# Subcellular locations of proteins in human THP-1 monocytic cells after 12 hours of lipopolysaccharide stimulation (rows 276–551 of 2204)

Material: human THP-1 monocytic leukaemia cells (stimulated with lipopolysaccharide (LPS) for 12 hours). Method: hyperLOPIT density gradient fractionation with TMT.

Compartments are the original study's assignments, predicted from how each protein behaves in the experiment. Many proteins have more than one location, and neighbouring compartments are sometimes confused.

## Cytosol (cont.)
{"gene": "IFIT3", "protein": "Interferon-induced protein with tetratricopeptide repeats 3", "note": ""}
{"gene": "IKBKB", "protein": "Inhibitor of nuclear factor kappa-B kinase subunit beta", "note": ""}
{"gene": "IMPA1", "protein": "Inositol monophosphatase 1", "note": ""}
{"gene": "IMPDH1", "protein": "Inosine-5'-monophosphate dehydrogenase 1", "note": ""}
{"gene": "INF2", "protein": "Inverted formin-2", "note": ""}
{"gene": "IPO4", "protein": "Importin-4", "note": ""}
{"gene": "IPO7", "protein": "Importin-7", "note": ""}
{"gene": "IQGAP1", "protein": "Ras GTPase-activating-like protein IQGAP1", "note": ""}
{"gene": "KDM4A", "protein": "Lysine-specific demethylase 4A", "note": "UniProt's location: nucleus"}
{"gene": "KPNB1", "protein": "Importin subunit beta-1", "note": ""}
{"gene": "LARS1", "protein": "Leucine--tRNA ligase, cytoplasmic", "note": ""}
{"gene": "LCP1", "protein": "Plastin-2", "note": ""}
{"gene": "LDHA", "protein": "L-lactate dehydrogenase A chain", "note": ""}
{"gene": "LDHB", "protein": "L-lactate dehydrogenase B chain", "note": ""}
{"gene": "LGALS1", "protein": "Galectin-1", "note": ""}
{"gene": "LYPLA2", "protein": "Acyl-protein thioesterase 2", "note": ""}
{"gene": "MAGED2", "protein": "Melanoma-associated antigen D2", "note": ""}
{"gene": "MAP2K2", "protein": "Dual specificity mitogen-activated protein kinase kinase 2", "note": ""}
{"gene": "MAPK1", "protein": "Mitogen-activated protein kinase 1", "note": ""}
{"gene": "MAPK3", "protein": "Mitogen-activated protein kinase 3", "note": ""}
{"gene": "MAPKAPK2", "protein": "MAP kinase-activated protein kinase 2", "note": ""}
{"gene": "MAPRE1", "protein": "Microtubule-associated protein RP/EB family member 1", "note": ""}
{"gene": "MARS1", "protein": "Methionine--tRNA ligase, cytoplasmic", "note": ""}
{"gene": "MAT2A", "protein": "S-adenosylmethionine synthase isoform type-2", "note": ""}
{"gene": "MCM2", "protein": "DNA replication licensing factor MCM2", "note": "UniProt's location: nucleus and chromosome"}
{"gene": "MCM4", "protein": "DNA replication licensing factor MCM4", "note": "UniProt's location: nucleus and chromosome"}
{"gene": "MCM6", "protein": "DNA replication licensing factor MCM6", "note": "UniProt's location: nucleus and chromosome"}
{"gene": "MCM7", "protein": "DNA replication licensing factor MCM7", "note": "UniProt's location: nucleus and chromosome"}
{"gene": "MDH1", "protein": "Malate dehydrogenase, cytoplasmic", "note": ""}
{"gene": "MICAL1", "protein": "[F-actin]-monooxygenase MICAL1", "note": ""}
{"gene": "MMS19", "protein": "MMS19 nucleotide excision repair protein homolog", "note": ""}
{"gene": "MSTO1", "protein": "Protein misato homolog 1", "note": ""}
{"gene": "MVD", "protein": "Diphosphomevalonate decarboxylase", "note": ""}
{"gene": "MVK", "protein": "Mevalonate kinase", "note": ""}
{"gene": "MX1", "protein": "Interferon-induced GTP-binding protein Mx1", "note": ""}
{"gene": "MYD88", "protein": "Myeloid differentiation primary response protein MyD88", "note": ""}
{"gene": "MYO1E", "protein": "Unconventional myosin-Ie", "note": ""}
{"gene": "MYO1F", "protein": "Unconventional myosin-If", "note": ""}
{"gene": "NAA10", "protein": "N-alpha-acetyltransferase 10", "note": ""}
{"gene": "NAP1L1", "protein": "Nucleosome assembly protein 1-like 1", "note": ""}
{"gene": "NAP1L4", "protein": "Nucleosome assembly protein 1-like 4", "note": ""}
{"gene": "NAPA", "protein": "Alpha-soluble NSF attachment protein", "note": "UniProt's location: cell membrane"}
{"gene": "NAPRT", "protein": "Nicotinate phosphoribosyltransferase", "note": ""}
{"gene": "NARS1", "protein": "Asparagine--tRNA ligase, cytoplasmic", "note": ""}
{"gene": "NASP", "protein": "Nuclear autoantigenic sperm protein", "note": ""}
{"gene": "NDRG1", "protein": "Protein NDRG1", "note": ""}
{"gene": "NEK9", "protein": "Serine/threonine-protein kinase Nek9", "note": ""}
{"gene": "NIBAN1", "protein": "Protein Niban 1", "note": ""}
{"gene": "NIT2", "protein": "Omega-amidase NIT2", "note": ""}
{"gene": "NME2", "protein": "Nucleoside diphosphate kinase B", "note": ""}
{"gene": "NPEPPS", "protein": "Puromycin-sensitive aminopeptidase", "note": ""}
{"gene": "NRDC", "protein": "Nardilysin", "note": "UniProt's location: mitochondrion and cell projection"}
{"gene": "NSUN2", "protein": "RNA cytosine C(5)-methyltransferase NSUN2", "note": ""}
{"gene": "NUCKS1", "protein": "Nuclear ubiquitous casein and cyclin-dependent kinase substrate 1", "note": "UniProt's location: nucleus and chromosome"}
{"gene": "NUDC", "protein": "Nuclear migration protein nudC", "note": ""}
{"gene": "NUDT5", "protein": "ADP-sugar pyrophosphatase", "note": "UniProt's location: nucleus"}
{"gene": "OGFR", "protein": "Opioid growth factor receptor", "note": ""}
{"gene": "OLA1", "protein": "Obg-like ATPase 1", "note": ""}
{"gene": "OPLAH", "protein": "5-oxoprolinase", "note": ""}
{"gene": "OTUB1", "protein": "Ubiquitin thioesterase OTUB1", "note": ""}
{"gene": "OXSR1", "protein": "Serine/threonine-protein kinase OSR1", "note": ""}
{"gene": "PAFAH1B3", "protein": "Platelet-activating factor acetylhydrolase IB subunit alpha1", "note": ""}
{"gene": "PAICS", "protein": "Bifunctional phosphoribosylaminoimidazole carboxylase/phosphoribosylaminoimidazole succinocarboxamide synthetase", "note": ""}
{"gene": "PAK2", "protein": "Serine/threonine-protein kinase PAK 2", "note": ""}
{"gene": "PARK7", "protein": "Parkinson disease protein 7", "note": ""}
{"gene": "PARP10", "protein": "Protein mono-ADP-ribosyltransferase PARP10", "note": ""}
{"gene": "PCNA", "protein": "Proliferating cell nuclear antigen", "note": "UniProt's location: nucleus"}
{"gene": "PCYT2", "protein": "Ethanolamine-phosphate cytidylyltransferase", "note": ""}
{"gene": "PDCD5", "protein": "Programmed cell death protein 5", "note": ""}
{"gene": "PDXK", "protein": "Pyridoxal kinase", "note": ""}
{"gene": "PEBP1", "protein": "Phosphatidylethanolamine-binding protein 1", "note": ""}
{"gene": "PFDN1", "protein": "Prefoldin subunit 1", "note": ""}
{"gene": "PFDN2", "protein": "Prefoldin subunit 2", "note": ""}
{"gene": "PFN1", "protein": "Profilin-1", "note": ""}
{"gene": "PGAM1", "protein": "Phosphoglycerate mutase 1", "note": ""}
{"gene": "PGD", "protein": "6-phosphogluconate dehydrogenase, decarboxylating", "note": ""}
{"gene": "PGLS", "protein": "6-phosphogluconolactonase", "note": ""}
{"gene": "PHGDH", "protein": "D-3-phosphoglycerate dehydrogenase", "note": ""}
{"gene": "PHPT1", "protein": "14 kDa phosphohistidine phosphatase", "note": ""}
{"gene": "PIK3AP1", "protein": "Phosphoinositide 3-kinase adapter protein 1", "note": ""}
{"gene": "PIN1", "protein": "Peptidyl-prolyl cis-trans isomerase NIMA-interacting 1", "note": ""}
{"gene": "PKM", "protein": "Pyruvate kinase PKM", "note": ""}
{"gene": "PKN1", "protein": "Serine/threonine-protein kinase N1", "note": ""}
{"gene": "PLAA", "protein": "Phospholipase A-2-activating protein", "note": ""}
{"gene": "PLCG2", "protein": "1-phosphatidylinositol 4,5-bisphosphate phosphodiesterase gamma-2", "note": "UniProt's location: membrane raft"}
{"gene": "PLEKHO2", "protein": "Pleckstrin homology domain-containing family O member 2", "note": ""}
{"gene": "PLIN3", "protein": "Perilipin-3", "note": ""}
{"gene": "PNP", "protein": "Purine nucleoside phosphorylase", "note": ""}
{"gene": "PPA1", "protein": "Inorganic pyrophosphatase", "note": ""}
{"gene": "PPCS", "protein": "Phosphopantothenate--cysteine ligase", "note": ""}
{"gene": "PPIA", "protein": "Peptidyl-prolyl cis-trans isomerase A", "note": ""}
{"gene": "PPID", "protein": "Peptidyl-prolyl cis-trans isomerase D", "note": ""}
{"gene": "PPM1F", "protein": "Protein phosphatase 1F", "note": ""}
{"gene": "PPM1G", "protein": "Protein phosphatase 1G", "note": ""}
{"gene": "PPME1", "protein": "Protein phosphatase methylesterase 1", "note": ""}
{"gene": "PPP1R7", "protein": "Protein phosphatase 1 regulatory subunit 7", "note": "UniProt's location: nucleus"}
{"gene": "PPP2R1A", "protein": "Serine/threonine-protein phosphatase 2A 65 kDa regulatory subunit A alpha isoform", "note": ""}
{"gene": "PPP2R2A", "protein": "Serine/threonine-protein phosphatase 2A 55 kDa regulatory subunit B alpha isoform", "note": ""}
{"gene": "PPP5C", "protein": "Serine/threonine-protein phosphatase 5", "note": ""}
{"gene": "PPP6C", "protein": "Serine/threonine-protein phosphatase 6 catalytic subunit", "note": ""}
{"gene": "PPP6R1", "protein": "Serine/threonine-protein phosphatase 6 regulatory subunit 1", "note": ""}
{"gene": "PRDX1", "protein": "Peroxiredoxin-1", "note": ""}
{"gene": "PRDX6", "protein": "Peroxiredoxin-6", "note": ""}
{"gene": "PREP", "protein": "Prolyl endopeptidase", "note": ""}
{"gene": "PREX1", "protein": "Phosphatidylinositol 3,4,5-trisphosphate-dependent Rac exchanger 1 protein", "note": ""}
{"gene": "PRKAA1", "protein": "5'-AMP-activated protein kinase catalytic subunit alpha-1", "note": ""}
{"gene": "PRKAR1A", "protein": "cAMP-dependent protein kinase type I-alpha regulatory subunit", "note": "UniProt's location: cell membrane"}
{"gene": "PRKCD", "protein": "Protein kinase C delta type", "note": ""}
{"gene": "PRMT5", "protein": "Protein arginine N-methyltransferase 5", "note": ""}
{"gene": "PRPS1", "protein": "Ribose-phosphate pyrophosphokinase 1", "note": ""}
{"gene": "PSAT1", "protein": "Phosphoserine aminotransferase", "note": ""}
{"gene": "PSMA1", "protein": "Proteasome subunit alpha type-1", "note": ""}
{"gene": "PSMA2", "protein": "Proteasome subunit alpha type-2", "note": ""}
{"gene": "PSMA3", "protein": "Proteasome subunit alpha type-3", "note": ""}
{"gene": "PSMA4", "protein": "Proteasome subunit alpha type-4", "note": ""}
{"gene": "PSMA5", "protein": "Proteasome subunit alpha type-5", "note": ""}
{"gene": "PSMA7", "protein": "Proteasome subunit alpha type-7", "note": ""}
{"gene": "PSMB1", "protein": "Proteasome subunit beta type-1", "note": ""}
{"gene": "PSMB10", "protein": "Proteasome subunit beta type-10", "note": ""}
{"gene": "PSMB4", "protein": "Proteasome subunit beta type-4", "note": ""}
{"gene": "PSMB7", "protein": "Proteasome subunit beta type-7", "note": ""}
{"gene": "PSMB8", "protein": "Proteasome subunit beta type-8", "note": ""}
{"gene": "PSMB9", "protein": "Proteasome subunit beta type-9", "note": ""}
{"gene": "PSMC1", "protein": "26S proteasome regulatory subunit 4", "note": ""}
{"gene": "PSMC2", "protein": "26S proteasome regulatory subunit 7", "note": ""}
{"gene": "PSMC4", "protein": "26S proteasome regulatory subunit 6B", "note": ""}
{"gene": "PSMC5", "protein": "26S proteasome regulatory subunit 8", "note": ""}
{"gene": "PSMC6", "protein": "26S proteasome regulatory subunit 10B", "note": ""}
{"gene": "PSMD1", "protein": "26S proteasome non-ATPase regulatory subunit 1", "note": ""}
{"gene": "PSMD10", "protein": "26S proteasome non-ATPase regulatory subunit 10", "note": ""}
{"gene": "PSMD11", "protein": "26S proteasome non-ATPase regulatory subunit 11", "note": ""}
{"gene": "PSMD12", "protein": "26S proteasome non-ATPase regulatory subunit 12", "note": ""}
{"gene": "PSMD14", "protein": "26S proteasome non-ATPase regulatory subunit 14", "note": ""}
{"gene": "PSMD2", "protein": "26S proteasome non-ATPase regulatory subunit 2", "note": ""}
{"gene": "PSMD3", "protein": "26S proteasome non-ATPase regulatory subunit 3", "note": ""}
{"gene": "PSMD4", "protein": "26S proteasome non-ATPase regulatory subunit 4", "note": ""}
{"gene": "PSMD7", "protein": "26S proteasome non-ATPase regulatory subunit 7", "note": ""}
{"gene": "PSME1", "protein": "Proteasome activator complex subunit 1", "note": ""}
{"gene": "PSME2", "protein": "Proteasome activator complex subunit 2", "note": ""}
{"gene": "PTGES3", "protein": "Prostaglandin E synthase 3", "note": ""}
{"gene": "PTGR1", "protein": "Prostaglandin reductase 1", "note": ""}
{"gene": "PTMA", "protein": "Prothymosin alpha", "note": "UniProt's location: nucleus"}
{"gene": "PTPN11", "protein": "Tyrosine-protein phosphatase non-receptor type 11", "note": ""}
{"gene": "PTPN7", "protein": "Tyrosine-protein phosphatase non-receptor type 7", "note": ""}
{"gene": "PURB", "protein": "Transcriptional regulator protein Pur-beta", "note": "UniProt's location: nucleus"}
{"gene": "PYGL", "protein": "Glycogen phosphorylase, liver form", "note": ""}
{"gene": "QPRT", "protein": "Nicotinate-nucleotide pyrophosphorylase [carboxylating]", "note": ""}
{"gene": "RAB3GAP1", "protein": "Rab3 GTPase-activating protein catalytic subunit", "note": ""}
{"gene": "RABGGTA", "protein": "Geranylgeranyl transferase type-2 subunit alpha", "note": ""}
{"gene": "RAN", "protein": "GTP-binding nuclear protein Ran", "note": ""}
{"gene": "RANBP1", "protein": "Ran-specific GTPase-activating protein", "note": ""}
{"gene": "RAP1GDS1", "protein": "Rap1 GTPase-GDP dissociation stimulator 1", "note": ""}
{"gene": "RBCK1", "protein": "RanBP-type and C3HC4-type zinc finger-containing protein 1", "note": ""}
{"gene": "RCSD1", "protein": "CapZ-interacting protein", "note": ""}
{"gene": "RELA", "protein": "Transcription factor p65", "note": ""}
{"gene": "RHEB", "protein": "GTP-binding protein Rheb", "note": ""}
{"gene": "RNH1", "protein": "Ribonuclease inhibitor", "note": ""}
{"gene": "RNPEP", "protein": "Aminopeptidase B", "note": "UniProt's location: secreted"}
{"gene": "RPS6KA3", "protein": "Ribosomal protein S6 kinase alpha-3", "note": ""}
{"gene": "RSU1", "protein": "Ras suppressor protein 1", "note": ""}
{"gene": "RUFY1", "protein": "RUN and FYVE domain-containing protein 1", "note": "UniProt's location: early endosome membrane"}
{"gene": "S100A11", "protein": "Protein S100-A11", "note": ""}
{"gene": "S100A4", "protein": "Protein S100-A4", "note": ""}
{"gene": "S100A9", "protein": "Protein S100-A9", "note": ""}
{"gene": "SARS1", "protein": "Serine--tRNA ligase, cytoplasmic", "note": ""}
{"gene": "SCYL1", "protein": "N-terminal kinase-like protein", "note": ""}
{"gene": "SEC23IP", "protein": "SEC23-interacting protein", "note": ""}
{"gene": "SERPINB1", "protein": "Leukocyte elastase inhibitor", "note": ""}
{"gene": "SERPINB8", "protein": "Serpin B8", "note": ""}
{"gene": "SH3BGRL", "protein": "Adapter SH3BGRL", "note": ""}
{"gene": "SH3BGRL3", "protein": "SH3 domain-binding glutamic acid-rich-like protein 3", "note": ""}
{"gene": "SLK", "protein": "STE20-like serine/threonine-protein kinase", "note": ""}
{"gene": "SMAP", "protein": "Small acidic protein", "note": ""}
{"gene": "SNF8", "protein": "Vacuolar-sorting protein SNF8", "note": ""}
{"gene": "SNX1", "protein": "Sorting nexin-1", "note": "UniProt's location: endosome membrane and Golgi"}
{"gene": "SNX3", "protein": "Sorting nexin-3", "note": ""}
{"gene": "SNX5", "protein": "Sorting nexin-5", "note": ""}
{"gene": "SNX6", "protein": "Sorting nexin-6", "note": ""}
{"gene": "SNX9", "protein": "Sorting nexin-9", "note": ""}
{"gene": "SOD1", "protein": "Superoxide dismutase [Cu-Zn]", "note": ""}
{"gene": "SPAG9", "protein": "C-Jun-amino-terminal kinase-interacting protein 4", "note": ""}
{"gene": "SRI", "protein": "Sorcin", "note": ""}
{"gene": "SRM", "protein": "Spermidine synthase", "note": ""}
{"gene": "SSB", "protein": "Lupus La protein", "note": "UniProt's location: nucleus"}
{"gene": "SSH3", "protein": "Protein phosphatase Slingshot homolog 3", "note": ""}
{"gene": "ST13", "protein": "Hsc70-interacting protein", "note": ""}
{"gene": "STAT3", "protein": "Signal transducer and activator of transcription 3", "note": ""}
{"gene": "STAT6", "protein": "Signal transducer and activator of transcription 6", "note": ""}
{"gene": "STIP1", "protein": "Stress-induced-phosphoprotein 1", "note": ""}
{"gene": "STK26", "protein": "Serine/threonine-protein kinase 26", "note": ""}
{"gene": "STK4", "protein": "Serine/threonine-protein kinase 4", "note": ""}
{"gene": "STMN1", "protein": "Stathmin", "note": ""}
{"gene": "STRAP", "protein": "Serine-threonine kinase receptor-associated protein", "note": ""}
{"gene": "SUGT1", "protein": "Protein SGT1 homolog", "note": ""}
{"gene": "SULT1A1", "protein": "Sulfotransferase 1A1", "note": ""}
{"gene": "TACC1", "protein": "Transforming acidic coiled-coil-containing protein 1", "note": ""}
{"gene": "TAGLN2", "protein": "Transgelin-2", "note": ""}
{"gene": "TALDO1", "protein": "Transaldolase", "note": ""}
{"gene": "TARS1", "protein": "Threonine--tRNA ligase 1, cytoplasmic", "note": ""}
{"gene": "TBC1D15", "protein": "TBC1 domain family member 15", "note": ""}
{"gene": "TBC1D9B", "protein": "TBC1 domain family member 9B", "note": "UniProt's location: membrane"}
{"gene": "TBCA", "protein": "Tubulin-specific chaperone A", "note": ""}
{"gene": "TCP1", "protein": "T-complex protein 1 subunit alpha", "note": ""}
{"gene": "TFG", "protein": "Protein TFG", "note": "UniProt's location: endoplasmic reticulum"}
{"gene": "THOP1", "protein": "Thimet oligopeptidase", "note": ""}
{"gene": "TKFC", "protein": "Triokinase/FMN cyclase", "note": ""}
{"gene": "TLN1", "protein": "Talin-1", "note": ""}
{"gene": "TMOD3", "protein": "Tropomodulin-3", "note": ""}
{"gene": "TPD52L2", "protein": "Tumor protein D54", "note": ""}
{"gene": "TPI1", "protein": "Triosephosphate isomerase", "note": ""}
{"gene": "TPM3", "protein": "Tropomyosin alpha-3 chain", "note": ""}
{"gene": "TPM4", "protein": "Tropomyosin alpha-4 chain", "note": ""}
{"gene": "TRAF2", "protein": "TNF receptor-associated factor 2", "note": ""}
{"gene": "TRAFD1", "protein": "TRAF-type zinc finger domain-containing protein 1", "note": ""}
{"gene": "TRIM21", "protein": "E3 ubiquitin-protein ligase TRIM21", "note": ""}
{"gene": "TSC22D4", "protein": "TSC22 domain family protein 4", "note": ""}
{"gene": "TTC1", "protein": "Tetratricopeptide repeat protein 1", "note": ""}
{"gene": "TTLL12", "protein": "Tubulin--tyrosine ligase-like protein 12", "note": ""}
{"gene": "TUBB", "protein": "Tubulin beta chain", "note": ""}
{"gene": "TUBB4B", "protein": "Tubulin beta-4B chain", "note": ""}
{"gene": "TUBB6", "protein": "Tubulin beta-6 chain", "note": ""}
{"gene": "TXN", "protein": "Thioredoxin", "note": ""}
{"gene": "TXNL1", "protein": "Thioredoxin-like protein 1", "note": ""}
{"gene": "TXNRD1", "protein": "Thioredoxin reductase 1, cytoplasmic", "note": ""}
{"gene": "UAP1L1", "protein": "UDP-N-acetylhexosamine pyrophosphorylase-like protein 1", "note": ""}
{"gene": "UBA2", "protein": "SUMO-activating enzyme subunit 2", "note": ""}
{"gene": "UBA7", "protein": "Ubiquitin-like modifier-activating enzyme 7", "note": ""}
{"gene": "UBE2L3", "protein": "Ubiquitin-conjugating enzyme E2 L3", "note": ""}
{"gene": "UBE2M", "protein": "NEDD8-conjugating enzyme Ubc12", "note": ""}
{"gene": "UBE2N", "protein": "Ubiquitin-conjugating enzyme E2 N", "note": ""}
{"gene": "UBQLN2", "protein": "Ubiquilin-2", "note": ""}
{"gene": "UBXN1", "protein": "UBX domain-containing protein 1", "note": ""}
{"gene": "UCK2", "protein": "Uridine-cytidine kinase 2", "note": ""}
{"gene": "UFD1", "protein": "Ubiquitin recognition factor in ER-associated degradation protein 1", "note": ""}
{"gene": "UGDH", "protein": "UDP-glucose 6-dehydrogenase", "note": ""}
{"gene": "UGP2", "protein": "UTP--glucose-1-phosphate uridylyltransferase", "note": ""}
{"gene": "UNC45A", "protein": "Protein unc-45 homolog A", "note": ""}
{"gene": "USO1", "protein": "General vesicular transport factor p115", "note": ""}
{"gene": "USP19", "protein": "Ubiquitin carboxyl-terminal hydrolase 19", "note": "UniProt's location: endoplasmic reticulum"}
{"gene": "USP24", "protein": "Ubiquitin carboxyl-terminal hydrolase 24", "note": ""}
{"gene": "USP4", "protein": "Ubiquitin carboxyl-terminal hydrolase 4", "note": ""}
{"gene": "USP5", "protein": "Ubiquitin carboxyl-terminal hydrolase 5", "note": ""}
{"gene": "USP7", "protein": "Ubiquitin carboxyl-terminal hydrolase 7", "note": ""}
{"gene": "USP9X", "protein": "Ubiquitin carboxyl-terminal hydrolase 9X", "note": ""}
{"gene": "VARS1", "protein": "Valine--tRNA ligase", "note": ""}
{"gene": "VAV1", "protein": "Proto-oncogene vav", "note": ""}
{"gene": "VBP1", "protein": "Prefoldin subunit 3", "note": ""}
{"gene": "VCL", "protein": "Vinculin", "note": ""}
{"gene": "VPS4B", "protein": "Vacuolar protein sorting-associated protein 4B", "note": "UniProt's location: late endosome membrane"}
{"gene": "VTA1", "protein": "Vacuolar protein sorting-associated protein VTA1 homolog", "note": ""}
{"gene": "WARS1", "protein": "Tryptophan--tRNA ligase, cytoplasmic", "note": ""}
{"gene": "WDR1", "protein": "WD repeat-containing protein 1", "note": ""}
{"gene": "WDR77", "protein": "Methylosome protein WDR77", "note": ""}
{"gene": "XPNPEP1", "protein": "Xaa-Pro aminopeptidase 1", "note": ""}
{"gene": "XPO1", "protein": "Exportin-1", "note": ""}
{"gene": "YARS1", "protein": "Tyrosine--tRNA ligase, cytoplasmic", "note": ""}
{"gene": "YWHAB", "protein": "14-3-3 protein beta/alpha", "note": ""}
{"gene": "YWHAE", "protein": "14-3-3 protein epsilon", "note": ""}
{"gene": "YWHAG", "protein": "14-3-3 protein gamma", "note": ""}
{"gene": "YWHAH", "protein": "14-3-3 protein eta", "note": ""}
{"gene": "YWHAQ", "protein": "14-3-3 protein theta", "note": ""}
{"gene": "YWHAZ", "protein": "14-3-3 protein zeta/delta", "note": ""}

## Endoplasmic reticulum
{"gene": "AAAS", "description": "Aladin", "note": "UniProt's location: nucleus and nuclear pore complex"}
{"gene": "ABHD15", "description": "Protein ABHD15", "note": "UniProt's location: secreted"}
{"gene": "ABHD16A", "description": "Phosphatidylserine lipase ABHD16A", "note": ""}
{"gene": "ACSL3", "description": "Fatty acid CoA ligase Acsl3", "note": ""}
{"gene": "ACSL5", "description": "Long-chain-fatty-acid--CoA ligase 5", "note": ""}
{"gene": "ADPGK", "description": "ADP-dependent glucokinase", "note": "UniProt's location: secreted"}
{"gene": "AGPAT1", "description": "1-acyl-sn-glycerol-3-phosphate acyltransferase alpha", "note": ""}
{"gene": "AGPAT2", "description": "1-acyl-sn-glycerol-3-phosphate acyltransferase beta", "note": ""}
{"gene": "AGPAT3", "description": "1-acyl-sn-glycerol-3-phosphate acyltransferase gamma", "note": ""}
{"gene": "AGRN", "description": "Agrin", "note": "UniProt's location: secreted and extracellular space"}
{"gene": "ALG1", "description": "Chitobiosyldiphosphodolichol beta-mannosyltransferase", "note": ""}
{"gene": "ALG2", "description": "Alpha-1,3/1,6-mannosyltransferase ALG2", "note": ""}
{"gene": "ALG5", "description": "Dolichyl-phosphate beta-glucosyltransferase", "note": ""}
{"gene": "ALG9", "description": "Alpha-1,2-mannosyltransferase ALG9", "note": ""}